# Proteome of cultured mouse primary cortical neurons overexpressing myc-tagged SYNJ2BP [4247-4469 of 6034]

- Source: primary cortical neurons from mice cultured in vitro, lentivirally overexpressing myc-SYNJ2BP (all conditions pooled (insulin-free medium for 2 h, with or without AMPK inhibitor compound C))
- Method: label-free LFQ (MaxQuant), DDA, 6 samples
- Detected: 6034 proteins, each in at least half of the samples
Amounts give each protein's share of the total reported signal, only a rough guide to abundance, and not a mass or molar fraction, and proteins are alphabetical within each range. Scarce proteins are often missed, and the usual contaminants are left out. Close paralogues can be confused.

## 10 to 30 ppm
- 1700025G04Rik Uncharacterized protein C1orf21 homolog
- 5730455P16Rik Protein Njmu-R1
- Acot8 Acyl-coenzyme A thioesterase 8
- Agpat5 1-acyl-sn-glycerol-3-phosphate acyltransferase epsilon
- Alyref2 Aly/REF export factor 2
- Amz2 Archaemetzincin-2
- Angel2 Protein angel homolog 2
- Anks1a Ankyrin repeat and SAM domain-containing protein 1A
- Ano10 Anoctamin-10
- Arfgef2 Brefeldin A-inhibited guanine nucleotide-exchange protein 2
- Arhgef11 Rho guanine nucleotide exchange factor 11
- Arl5a ADP-ribosylation factor-like protein 5A
- Armc8 Armadillo repeat-containing protein 8
- Arpc1b Actin-related protein 2/3 complex subunit 1B
- Asphd2 Aspartate beta-hydroxylase domain-containing protein 2
- Atg16l1 Autophagy-related protein 16-1
- Atg2b Autophagy-related protein 2 homolog B
- Bccip BRCA2 and CDKN1A-interacting protein
- Bloc1s1 Biogenesis of lysosome-related organelles complex 1 subunit 1
- Borcs6 BLOC-1-related complex subunit 6
- Cacna1e Voltage-dependent R-type calcium channel subunit alpha-1E
- Cbl E3 ubiquitin-protein ligase CBL
- Ccdc28b Coiled-coil domain-containing protein 28B
- Ccdc43 Coiled-coil domain-containing protein 43
- Ccs Copper chaperone for superoxide dismutase
- Cebpz CCAAT/enhancer-binding protein zeta
- Chka Choline kinase alpha
- Clstn1 Calsyntenin-1
- Cntn2 Contactin-2
- Cog2 Conserved oligomeric Golgi complex subunit 2
- Crym Ketimine reductase mu-crystallin
- Ctc1 CST complex subunit CTC1
- Ctsz Cathepsin Z
- Cystm1 Cysteine-rich and transmembrane domain-containing protein 1
- D17h6s53e Uncharacterized protein C6orf47 homolog
- Dchs1 Protocadherin-16
- Dcp1a mRNA-decapping enzyme 1A
- Ddx56 Probable ATP-dependent RNA helicase DDX56
- Decr2 Peroxisomal 2,4-dienoyl-CoA reductase [(3E)-enoyl-CoA-producing]
- Dip2a Disco-interacting protein 2 homolog A
- Dis3 Exosome complex exonuclease RRP44
- Dnajc2 DnaJ homolog subfamily C member 2
- Dpf1 Zinc finger protein neuro-d4
- Dpp8 Dipeptidyl peptidase 8
- Ears2 Nondiscriminating glutamyl-tRNA synthetase EARS2, mitochondrial
- Eef1akmt1 EEF1A lysine methyltransferase 1
- Eef1akmt2 EEF1A lysine methyltransferase 2
- Eif1b Eukaryotic translation initiation factor 1b
- Eloa Elongin-A
- Elp5 Elongator complex protein 5
- Eps8 Epidermal growth factor receptor kinase substrate 8
- Etnk1 Ethanolamine kinase 1
- Exosc4 Exosome complex component RRP41
- Fam117b Protein FAM117B
- Fam8a1 Family with sequence similarity 8, member A1
- Fam91a1 Protein FAM91A1
- Fbxo45 F-box/SPRY domain-containing protein 1
- Ferry3 FERRY endosomal RAB5 effector complex subunit 3
- Fkbp5 Peptidyl-prolyl cis-trans isomerase FKBP5
- Fn3krp Ketosamine-3-kinase
- Foxg1 Forkhead box protein G1
- Gad2 Glutamate decarboxylase 2
- Galnt1 Polypeptide N-acetylgalactosaminyltransferase 1
- Gga2 ADP-ribosylation factor-binding protein GGA2
- Ggps1 Geranylgeranyl pyrophosphate synthase
- Gnal Guanine nucleotide-binding protein G(olf) subunit alpha
- Grhpr Glyoxylate reductase/hydroxypyruvate reductase
- Grwd1 Glutamate-rich WD repeat-containing protein 1
- Gsta4 Glutathione S-transferase A4
- Gys1 Glycogen [starch] synthase, muscle
- Habp4 Intracellular hyaluronan-binding protein 4
- Hecw2 E3 ubiquitin-protein ligase HECW2
- Hepacam Hepatic and glial cell adhesion molecule
- Herc4 Probable E3 ubiquitin-protein ligase HERC4
- Hgsnat Heparan-alpha-glucosaminide N-acetyltransferase
- Hmbs Porphobilinogen deaminase
- Hscb Iron-sulfur cluster co-chaperone protein HscB
- Iah1 Isoamyl acetate-hydrolyzing esterase 1 homolog
- Iap IgE-binding protein
- Ilvbl 2-hydroxyacyl-CoA lyase 2
- Impact Protein IMPACT
- Ing4 Inhibitor of growth protein 4
- Irf2bp1 Interferon regulatory factor 2-binding protein 1
- Itpk1 Inositol-tetrakisphosphate 1-kinase
- Jmy Junction-mediating and -regulatory protein
- Katnb1 Katanin p80 WD40 repeat-containing subunit B1
- Kctd5 BTB/POZ domain-containing protein KCTD5
- Kdm4b Lysine-specific demethylase 4B
- Kdm5a Lysine-specific demethylase 5A
- Kmt2a Histone-lysine N-methyltransferase 2A
- Krr1 KRR1 small subunit processome component homolog
- Lima1 LIM domain and actin-binding protein 1
- Lmf2 Lipase maturation factor 2
- Lrrc8b Volume-regulated anion channel subunit LRRC8B
- Mars2 Methionine--tRNA ligase, mitochondrial
- Meaf6 Chromatin modification-related protein MEAF6
- Med1 Mediator of RNA polymerase II transcription subunit 1
- Med21 Mediator of RNA polymerase II transcription subunit 21
- Memo1 Protein MEMO1
- Mettl3 N(6)-adenosine-methyltransferase catalytic subunit METTL3
- Mfn1 Mitofusin-1
- Mgat2 Alpha-1,6-mannosyl-glycoprotein 2-beta-N-acetylglucosaminyltransferase
- Mief1 Mitochondrial dynamics protein MID51
- Mindy1 Ubiquitin carboxyl-terminal hydrolase MINDY-1
- Minpp1 Multiple inositol polyphosphate phosphatase 1
- Mlst8 Target of rapamycin complex subunit LST8
- Mob1a/Mob1b MOB kinase activator 1A
- Morc2a ATPase MORC2A
- Mpp1 55 kDa erythrocyte membrane protein
- Mpzl1 Myelin protein zero-like protein 1
- Mrpl42 Large ribosomal subunit protein mL42
- Mthfd2l Bifunctional methylenetetrahydrofolate dehydrogenase/cyclohydrolase 2, mitochondrial
- Nat14 Probable N-acetyltransferase 14
- Nbas Neuroblastoma amplified sequence
- Necab2 N-terminal EF-hand calcium-binding protein 2
- Nf2 Merlin
- Nkap NF-kappa-B-activating protein
- Nova1 RNA-binding protein Nova-1
- Nrbp2 Nuclear receptor-binding protein 2
- Ntmt1 N-terminal Xaa-Pro-Lys N-methyltransferase 1
- Nubpl Iron-sulfur cluster transfer protein NUBPL
- Osbpl6 Oxysterol-binding protein-related protein 6
- Otud6b Deubiquitinase OTUD6B
- Oxsm 3-oxoacyl-[acyl-carrier-protein] synthase, mitochondrial
- Patl1 Protein PAT1 homolog 1
- Pcf11 Pre-mRNA cleavage complex 2 protein Pcf11
- Pcnp PEST proteolytic signal-containing nuclear protein
- Pde4dip Myomegalin
- Pdk2 [Pyruvate dehydrogenase (acetyl-transferring)] kinase isozyme 2, mitochondrial
- Pex6 Peroxisomal ATPase PEX6
- Pfkp ATP-dependent 6-phosphofructokinase, platelet type
- Pgpep1 Pyroglutamyl-peptidase 1
- Phf10 PHD finger protein 10
- Pigg Phosphatidylinositol glycan anchor biosynthesis, class G
- Pik3ca Phosphatidylinositol 4,5-bisphosphate 3-kinase catalytic subunit alpha isoform
- Plxnd1 Plexin-D1
- Pno1 RNA-binding protein PNO1
- Pomk Protein O-mannose kinase
- Ppip5k2 Inositol hexakisphosphate and diphosphoinositol-pentakisphosphate kinase 2
- Ppm1f Protein phosphatase 1F
- Ppp1r3f Protein phosphatase 1 regulatory subunit 3F
- Ppp2r2b Serine/threonine-protein phosphatase 2A 55 kDa regulatory subunit B beta isoform
- Ppt2 Lysosomal thioesterase PPT2
- Prmt3 Protein arginine N-methyltransferase 3
- Ptcd2 Pentatricopeptide repeat-containing protein 2, mitochondrial
- Pvr Poliovirus receptor
- Q80X32 UPF0461 protein C5orf24 homolog
- Ramac RNA guanine-N7 methyltransferase activating subunit
- Raver1 Ribonucleoprotein PTB-binding 1
- Rb1cc1 RB1-inducible coiled-coil protein 1
- Rbfox3 RNA binding protein fox-1 homolog 3
- Rbm7 RNA-binding protein 7
- Rell2 RELT-like protein 2
- Rfx3 Transcription factor RFX3
- Rgs6 Regulator of G-protein signaling 6
- Rmnd5a E3 ubiquitin-protein ligase RMND5A
- Rnf121 E3 ubiquitin ligase Rnf121
- Rnf123 E3 ubiquitin-protein ligase RNF123
- Rnf40 E3 ubiquitin-protein ligase BRE1B
- Rsrc2 Arginine/serine-rich coiled-coil protein 2
- Rtf1 RNA polymerase-associated protein RTF1 homolog
- Rtn2 Reticulon-2
- Rundc3b RUN domain-containing protein 3B
- Saal1 Protein SAAL1
- Samd4b Protein Smaug homolog 2
- Sbds Ribosome maturation protein SBDS
- Sbf2 Myotubularin-related protein 13
- Scube1 Signal peptide, CUB and EGF-like domain-containing protein 1
- Selenoo Protein adenylyltransferase SelO, mitochondrial
- Serpine2 Glia-derived nexin
- Setd2 Histone-lysine N-methyltransferase SETD2
- Sh3bp4 SH3 domain-binding protein 4
- Shank2 SH3 and multiple ankyrin repeat domains protein 2
- Slain1 SLAIN motif-containing protein 1
- Slc25a18 Mitochondrial glutamate carrier 2
- Slc35e1 Solute carrier family 35 member E1
- Slc38a3 Sodium-coupled neutral amino acid transporter 3
- Slc39a11 Zinc transporter ZIP11
- Smg9 Nonsense-mediated mRNA decay factor SMG9
- Smyd5 Protein-lysine N-trimethyltransferase SMYD5
- Snx7 Sorting nexin-7
- Sorbs1 Sorbin and SH3 domain-containing protein 1
- Sphk2 Sphingosine kinase 2
- Sptlc1 Serine palmitoyltransferase 1
- Ssbp3 Single-stranded DNA-binding protein 3
- St7 Suppressor of tumorigenicity 7 protein
- St8sia2 Alpha-2,8-sialyltransferase 8B
- Sumf2 Inactive C-alpha-formylglycine-generating enzyme 2
- Tab1 TGF-beta-activated kinase 1 and MAP3K7-binding protein 1
- Taf10 Transcription initiation factor TFIID subunit 10
- Tax1bp1 Tax1-binding protein 1 homolog
- Tbpl1 TATA box-binding protein-like 1
- Tfcp2 Alpha-globin transcription factor CP2
- Tmem259 Membralin
- Tmem59 Transmembrane protein 59
- Tnks1bp1 182 kDa tankyrase-1-binding protein
- Tpbg Trophoblast glycoprotein
- Trim9 E3 ubiquitin-protein ligase TRIM9
- Tspyl4 Testis-specific Y-encoded-like protein 4
- Tsr2 Pre-rRNA-processing protein TSR2 homolog
- Ttc7b Tetratricopeptide repeat protein 7B
- Txndc16 Thioredoxin domain-containing protein 16
- U2af1l4 Splicing factor U2AF 26 kDa subunit
- Ube2b Ubiquitin-conjugating enzyme E2 B
- Ube2h Ubiquitin-conjugating enzyme E2 H
- Ugdh UDP-glucose 6-dehydrogenase
- Uprt Uracil phosphoribosyltransferase homolog
- Usp11 Ubiquitin carboxyl-terminal hydrolase 11
- Usp19 Ubiquitin carboxyl-terminal hydrolase 19
- Utp6 U3 small nucleolar RNA-associated protein 6 homolog
- Vldlr Very low-density lipoprotein receptor
- Vps26c Vacuolar protein sorting-associated protein 26C
- Vwa8 von Willebrand factor A domain-containing protein 8
- Wdr41 WD repeat-containing protein 41
- Wdr45b WD repeat domain phosphoinositide-interacting protein 3
- Wfs1 Wolframin
- Xkr7 XK-related protein 7
- Yes1 Tyrosine-protein kinase Yes
- Ythdc2 3'-5' RNA helicase YTHDC2
- Zcchc8 Zinc finger CCHC domain-containing protein 8
- Znf280c Zinc finger protein 280C
- Znf532 Zinc finger protein 532
- Zpr1 Zinc finger protein ZPR1